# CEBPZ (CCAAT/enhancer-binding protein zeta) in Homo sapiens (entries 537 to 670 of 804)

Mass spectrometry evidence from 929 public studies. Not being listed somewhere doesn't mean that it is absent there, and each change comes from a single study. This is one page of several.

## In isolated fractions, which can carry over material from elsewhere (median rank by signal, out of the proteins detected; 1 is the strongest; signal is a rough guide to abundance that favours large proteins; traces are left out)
* H1299 cells, nuclear inclusions [no. 220 of 3300 (1 study)]
* HAP1 cells, nucleus [no. 200 of 2400 (1 study)]
* naive pluripotent stem cells, chromatin [no. 310 of 5600 (1 study)]
* KBM-7 cells, chromatin [no. 240 of 3200 (1 study)]
* fibroblasts, nucleus [no. 380 of 6600 (1 study)]
* fibroblasts, nucleus (Homo sapiens with Murine respirovirus) [no. 400 of 6600 (1 study)]
* U2OS cells, microtubule-enriched residue [no. 280 of 2800 (1 study)]
* MDS-L cells, nucleus [no. 260 of 2400 (1 study)]
* HEK293 cells, Sarkosyl-soluble fraction [no. 350 of 3300 (1 study)]
* coronary artery endothelial cells, nucleus [no. 210 of 1200 (1 study)]
* HL-60 cells, nucleus [no. 250 of 1300 (1 study)]
* pancreatic cancer cell lines, nucleus [no. 370 of 2800 (1 study)]
* ARH-77 cells, cell surface [no. 380 of 2500 (1 study)]
* HCT116 cells, nucleus [no. 410 of 2700 (3 studies, 270 to 1000)]
* metastatic melanoma tissue, extracellular vesicles [no. 620 of 6000 (1 study)]
* foreskin fibroblasts, nucleus [no. 550 of 4500 (1 study)]
* SU-DHL-5 cells, chromatin [no. 520 of 3400 (1 study)]
* RPMI 8226 cells, cell surface [no. 550 of 2900 (2 studies, 430 to 680)]
* HEK293T cells, microsomes [no. 850 of 6400 (1 study)]
* KU812 cells, RNA-binding proteome [no. 400 of 1400 (1 study)]
* U2OS cells, chromatin [no. 650 of 3600 (2 studies, 350 to 940)]
* AMO-1 cells, cell surface [no. 620 of 3000 (2 studies, 390 to 840)]
* RPE1 cells, DNA-protein cross-links [no. 590 of 2200 (1 study)]
* U2OS cells, nucleus [no. 710 of 3100 (1 study)]
* KOPN-8 cells, cell surface [no. 600 of 2100 (1 study)]
* RS4;11 cells, cell surface [no. 680 of 2600 (1 study)]
* SK-BR-3 cells, membranes [no. 660 of 2500 (1 study)]
* PNT2 cells, membranes [no. 740 of 3000 (1 study)]
* NCCIT cells, membranes [no. 790 of 3400 (1 study)]
* MIA PaCa-2 cells, membranes [no. 660 of 2300 (1 study)]
* BEL-1 cells, cell surface [no. 670 of 2300 (1 study)]
* iPSC-derived cardiac fibroblast matrix, decellularized extracellular matrix [no. 1100 of 5700 (1 study)]
* HEK293 cells, nucleoplasm [no. 850 of 3400 (1 study)]
* SK-N-AS cells, plasma membrane [no. 1100 of 4400 (1 study)]
* rhabdomyosarcoma cells, membranes [no. 1200 of 4500 (1 study)]
* HEK293F cells, nucleus [no. 1400 of 5100 (1 study)]

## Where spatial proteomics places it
* nucleus [U2OS cells, NCI-H1568 cells, NCI-H1975 cells, NCI-H2009 cells, NCI-H727 cells, Flp-In 293 cells, SGBS adipocytes, SGBS preadipocytes, THP-1 cells, iNeurons, HCT116 cells, CFBE41o- cells]

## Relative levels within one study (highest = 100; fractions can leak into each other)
* induced pluripotent stem cells 100, embryoid bodies 67, foreskin fibroblasts 36
* induced pluripotent stem cells 100, HT-29 cells 60, RKO cells 56
* embryonic stem cells 100, embryoid bodies 61, foreskin fibroblasts 45
* embryonic stem cells 100, embryoid bodies 68, foreskin fibroblasts 49
* RS4;11 cells cell surface 100, KOPN-8 cells cell surface 90, BEL-1 cells cell surface 85, BV-173 cells cell surface 75, down to SEM cells cell surface 48
* PLB-985 cells 100, HL-60 cells 100, ME-1 cells 96, HEL92.1.7 cells 93, down to OCI-AML2 cells 37
* SU.86.86 cells 100, KYSE-270 cells 96, COR-L24 cells 23, TT cells 22
* 2102Ep cells 100, embryonic stem cells 91
* induced pluripotent stem cells 100, iPSC-derived endothelial cells 11, HUVEC 9
* SK-N-AS cells 100, HEK293T cells 75, CAL-33 cells 60, Jurkat cells 43
* U2OS cells 100, HEK293T cells 100, HCT116 cells 82, RPE1 cells 57
* HuH-6 cells 100, SNU-182 cells 95, PLC/PRF/5 cells 93, HepG2 cells 91, down to SNU-387 cells 17
* MIA PaCa-2 cells 100, SW1990 cells 75, PANC-1 cells 58, HPAC cells 50, down to Panc 10.05 cells 39
* K562 cells 100, U2OS cells 79, HepG2 cells 67, A549 cells 64, down to GAMG cells 28
* Huh-6 cells 100, SNU-182 cells 95, PLC/PRF/5 cells 93, HepG2 cells 91, down to SNU-387 cells 17
* fractions of neural stem cells: nucleus 100, whole 48, cytosol 41
* MCF10A cells 100, BT-549 cells 51, MDA-MB-231 cells 17
* fractions of HEK293T cells: microsomes 100, REEP5-positive ER membrane vesicles 59, whole 41
* fractions of HEK293T cells: microsomes 100, SEC61b-positive ER membrane vesicles 68, whole 38

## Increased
* riboflavin-deficient vs 1 µM riboflavin medium, 144 h, in human A375 melanoma cells: 1.5× (n=5)
* CR-1-31-B (10 nM, 36 h) vs DMSO, in human A375 melanoma cells: 1.5× (n=4)
* EBV infection (2 days) vs uninfected, in primary B cells isolated from human peripheral blood and cultured: 2× (n=3)
* EBV infection (4 days) vs uninfected, in primary B cells isolated from human peripheral blood and cultured: 2.6× (n=3)
* EBV infection (7 days) vs uninfected, in primary B cells isolated from human peripheral blood and cultured: 2.2× (n=3)
* EBV infection (14 days) vs uninfected, in primary B cells isolated from human peripheral blood and cultured: 1.9× (n=3)
* EBV infection (28 days) vs uninfected, in primary B cells isolated from human peripheral blood and cultured: 1.7× (n=3)
* colon tumour vs non-tumour mucosa, in extracellular vesicles isolated from the interstitium of human colon tissue: 2.7× (n=10)
* colorectal cancer tumor vs adjacent normal tissue, in colon tissue from colorectal cancer patients: 4.1× (n=45)
* colorectal cancer vs adenoma, in colorectal carcinoma tissue vs colorectal adenoma tissue: 1.6× (n=30)
* invasive carcinoma vs FOXJ1-negative epithelium, in laser-microdissected epithelial cells from human fallopian tube lesions and high-grade serous carcinoma: 2× (n=6)
* cPDS vs untreated, in human HEK293T cells: 1.5× (n=5)
* HCMV infection (72 h) vs mock, in wild-type cells, in human HFF-1 foreskin fibroblasts: 1.6× (n=4)
* iPSC 201B7 vs parental dermal fibroblasts, in human induced pluripotent stem cells 201B7 vs human dermal fibroblasts HDF1388 in culture: 3.9× (n=3)
* lung tumor vs normal tumor-adjacent tissue, in lung tissue of non-small cell lung cancer patients: 2× (n=25)
* squamous cell carcinoma vs adenocarcinoma, in early-stage non-small cell lung cancer tumours: 1.3× (n=32)
* large cell carcinoma vs adenocarcinoma, in early-stage non-small cell lung cancer tumours: 1.3× (n=22)
* PRLX-93936 (500 nM, 10 h) vs DMSO, in human PANC-1 pancreatic cancer cells: 1.6× (n=3)
* signet ring carcinoma cells vs non-cancerous epithelial cells, in laser-microdissected cells from formalin-fixed prostate tissue of a patient with signet ring cell carcinoma: 2.1× (n=3)
* 12 h after enzymatic dissociation vs undissociated monolayer, in human induced pluripotent stem cell-derived retinal pigment epithelium monolayers: 1.4× (n=3)
* 48 h after enzymatic dissociation vs undissociated monolayer, in human induced pluripotent stem cell-derived retinal pigment epithelium monolayers: 1.7× (n=3)
* TBXT-inhibiting DARPin D4 vs control DARPin E3_5, both with non-targeting sgRNA, in human UM-Chor1 chordoma cells expressing Cas9: 1.8× (n=3)
* TBXT-inhibiting DARPin D4 vs control DARPin E3_5, both with IGFBP3 knockout, in human UM-Chor1 chordoma cells expressing Cas9: 1.7× (n=3)

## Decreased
* PeS-9 (4 µM, 48 h) vs DMSO vehicle, in human 22Rv1 prostate cancer cells: 1.9× (n=3)
* 22Rv1 prostate cancer cells vs benign RWPE-1 cells, both in MEM, in human 22Rv1 prostate cancer cells vs human RWPE-1 benign prostate epithelial cells: 1.6× (n=3)
* A922500 (DGAT1 inhibitor, 72 h) vs untreated, in human A375 melanoma cells: 1.8× (n=3)
* 6-thioguanine vs untreated, in parental cells, in human A375 melanoma cells: quantified only in parental untreated (n=3, technical repeats)
* osteogenic induction for 14 days vs growth medium (day 0), control shRNA cells, in human ASC/TERT1 adipose-derived mesenchymal stem cells carrying a control shRNA vector: 1.5× (n=3)
* BT-549 triple-negative breast cancer cells vs non-tumorigenic MCF-10A cells, in human BT-549 breast cancer cells vs human MCF-10A breast epithelial cells: 1.9× (n=9)
* day 25 vs day 0 of differentiation, in human cerebral organoids derived from stem cells: 1.9× (n=4)
* day 43 vs day 0 of differentiation, in human cerebral organoids derived from stem cells: 2.7× (n=4)
* day 70 vs day 0 of differentiation, in human cerebral organoids derived from stem cells: 3.2× (n=4)
* day 120 vs day 0 of differentiation, in human cerebral organoids derived from stem cells: 3.3× (n=4)
* cortical organoids (IDMA medium) vs undifferentiated iPSCs, in 10-week cortical organoids differentiated from human induced pluripotent stem cells vs human induced pluripotent stem cells (UCLiOO017-A-1 line): 95× (n=3)
* cortical organoids (BrainPhys medium) vs undifferentiated iPSCs, in 10-week cortical organoids differentiated from human induced pluripotent stem cells vs human induced pluripotent stem cells (UCLiOO017-A-1 line): 170× (n=3)
* 14 days of differentiation (PBS) vs undifferentiated, in human neural stem cells differentiated in culture for 14 days vs human neural stem cells in culture: 1.9× (n=3)
* embryoid bodies vs iPSCs, in embryoid bodies differentiated from human hi12 iPSCs vs human hi12 induced pluripotent stem cells: 1.5× (n=3)
* embryoid body differentiation vs undifferentiated stem cells, in embryoid bodies differentiated from human H9 embryonic stem cells vs human H9 embryonic stem cells: 1.7× (n=3)
* embryoid body differentiation vs undifferentiated stem cells, in embryoid bodies differentiated from human HS980 embryonic stem cells vs human HS980 embryonic stem cells: 1.5× (n=3)
* orthochromatic stage vs polychromatophilic stage, in FACS-sorted erythroid cells from in vitro differentiation of human CD34+ hematopoietic stem and progenitor cells: 2.2× (n=4)
* doxycycline-induced EWSR1-FLI1 knockdown vs untreated, in human EW-7 Ewing sarcoma cells with doxycycline-inducible EWSR1-FLI1 shRNA: 1.6× (n=3)
* Httex1 72Q vs Httex1 16Q, in urea-soluble insoluble fraction of human HEK293 cells transfected with huntingtin exon 1 constructs: 1.9× (n=3)
* AAV5 triple transfection (72 h) vs mock transfection, in human FreeStyle 293-F (HEK293) suspension cells: 1.6× (n=3)
* chronic heat stress 39 °C for 4 days vs 37 °C, Hsp90α knockout, in human HEK293T cells: 1.8× (n=3)
* chronic heat stress 39 °C for 4 days vs 37 °C, Hsp90β knockout, in human HEK293T cells: 1.7× (n=3)
* cysteine-free medium vs complete medium (24 h), in human HEK293T cells: 2.1× (n=4)
* MG132 vs DMSO in cysteine-free medium, in human HEK293T cells: 1.8× (n=4)
* day 11 vs day 7 of culture, in human hematopoietic stem cells cultured ex vivo: 5.4× (n=4)
* day 12 of hepatogenic differentiation vs day 0 undifferentiated, in human induced pluripotent stem cells undergoing hepatogenic differentiation: 3.3× (n=4)
* day 12 of HC3X differentiation vs day 0 undifferentiated, in human induced pluripotent stem cells undergoing hepatogenic differentiation: 8.8× (n=4)
* sodium butyrate (0.5 mM, 5 days) vs undifferentiated, in human HL-60 clone 15 cells: 1.7× (n=4)
* sodium butyrate plus IL-5 (5 days) vs undifferentiated, in human HL-60 clone 15 cells: 1.7× (n=4)
* miR-940 overexpression vs control pre-miR transfection, in human HT-1080 fibrosarcoma cells: 1.5× (n=4)
* ionizing radiation-induced senescence vs proliferating cells, in human hTERT RPE-1 retinal pigment epithelial cells: 2.1× (n=4)
* day 7 vs day 0 of differentiation, in human imBMEP-A immortalized bone marrow erythroid progenitor cells: 22× (n=8)
* induced hepatocytes vs iPSCs, both control, in induced hepatocytes differentiated from human iPSCs in culture vs human induced pluripotent stem cells: 4.5× (n=5)
* Ngn2-induced neurons (18 days) vs hiPSCs, in human hiPSC-derived Ngn2-induced neurons vs human hiPSCs: 1.6× (n=2)
* day 1 vs day 0 of neuronal differentiation, in H9 human embryonic stem cells differentiating into induced neurons by NGN2 induction: 2× (n=2)
* day 2 vs day 0 of neuronal differentiation, in H9 human embryonic stem cells differentiating into induced neurons by NGN2 induction: 2.6× (n=2)
* day 4 vs day 0 of neuronal differentiation, in H9 human embryonic stem cells differentiating into induced neurons by NGN2 induction: 3.5× (n=2)
* day 6 vs day 0 of neuronal differentiation, in H9 human embryonic stem cells differentiating into induced neurons by NGN2 induction: 4.5× (n=2); this study has 3 more such comparisons
* 9 days of differentiation vs undifferentiated iPSCs, in human iPSC-derived NGN2-induced glial-free excitatory neurons (igNeurons) differentiated from iPSCs: 5.7× (n=3)
* day 40 neurons vs undifferentiated iPSCs, in human iPSC-derived NGN2-induced glial-free excitatory neurons (igNeurons) differentiated from iPSCs: quantified only in iPSC day 0 (n=3)
* day 7 of neuronal induction vs undifferentiated iPSCs, in human iPSC-derived cells carrying doxycycline-inducible NGN2, cultured feeder-free: 3× (n=3)
* day 14 of neuronal induction vs undifferentiated iPSCs, in human iPSC-derived cells carrying doxycycline-inducible NGN2, cultured feeder-free: 2.7× (n=3)
* day 60 vs day 5 of maturation, cTnC D65A mutant, in human iPSC-derived cardiomyocytes: 20× (n=3)
* iPSC-derived endothelial cells (day 21) vs undifferentiated iPSCs, in human iPSC-derived endothelial cells vs human induced pluripotent stem cells: 7.1× (n=3)
* day 17 of differentiation vs day 0, in human induced pluripotent stem cells differentiated into keratinocytes in culture: 4.3× (n=5)
* day 7 of neuronal differentiation vs undifferentiated iPSCs, in human KOLF2.1J iPSCs differentiated into neurons in culture: 2.7× (n=5)
* day 10 of neuronal differentiation vs undifferentiated iPSCs, in human KOLF2.1J iPSCs differentiated into neurons in culture: 5.5× (n=5)
* day 14 of neuronal differentiation vs undifferentiated iPSCs, in human KOLF2.1J iPSCs differentiated into neurons in culture: 4.9× (n=5)
* day 21 of neuronal differentiation vs undifferentiated iPSCs, in human KOLF2.1J iPSCs differentiated into neurons in culture: 4.3× (n=5)
* day 28 of neuronal differentiation vs undifferentiated iPSCs, in human KOLF2.1J iPSCs differentiated into neurons in culture: 6.6× (n=5)
* day 4 of differentiation vs day 0 iPSCs, in human Ff-I01 iPSCs differentiated into hepatocyte-like cells in 2D culture: 1.4× (n=2)
* day 11 of differentiation vs day 0 iPSCs, in human Ff-I01 iPSCs differentiated into hepatocyte-like cells in 2D culture: 1.4× (n=3)
* day 13 of differentiation vs day 0 iPSCs, in human Ff-I01 iPSCs differentiated into hepatocyte-like cells in 2D culture: 1.6× (n=3)
* day 17 of differentiation vs day 0 iPSCs, in human Ff-I01 iPSCs differentiated into hepatocyte-like cells in 2D culture: 2.1× (n=2)
* day 21 of differentiation vs day 0 iPSCs, in human Ff-I01 iPSCs differentiated into hepatocyte-like cells in 2D culture: 2.8× (n=3)